## Zymomonas mobilis DUF3617 family protein (ZMO1248)

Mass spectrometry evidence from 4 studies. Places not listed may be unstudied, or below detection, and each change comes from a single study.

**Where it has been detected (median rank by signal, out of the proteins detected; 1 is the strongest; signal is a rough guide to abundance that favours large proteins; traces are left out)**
  cultured cells	no. 1100 of 1500 (2 studies, 970 to 1100)

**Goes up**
  cellobiose-adapted growth vs glucose growth — cell pellets of Zymomonas mobilis ZM4 expressing Caulobacter crescentus glycosyl hydrolase GH3 — 1.8-fold (n=3)
  sucrose-adapted growth vs glucose growth — cell pellets of Zymomonas mobilis ZM4 expressing Caulobacter crescentus glycosyl hydrolase GH3 — 2-fold (n=3)

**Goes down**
  cellobiose-adapted growth vs glucose growth — extracellular fraction (culture supernatant) of Zymomonas mobilis ZM4 expressing Caulobacter crescentus glycosyl hydrolase GH3 — 6.8-fold (n=3)
  sucrose-adapted growth vs glucose growth — extracellular fraction (culture supernatant) of Zymomonas mobilis ZM4 expressing Caulobacter crescentus glycosyl hydrolase GH3 — 1.7-fold (n=3)
  0.15 M isobutanol vs untreated minimal medium — Zymomonas mobilis ZM4 cultures grown anaerobically — 1.8-fold (n=4)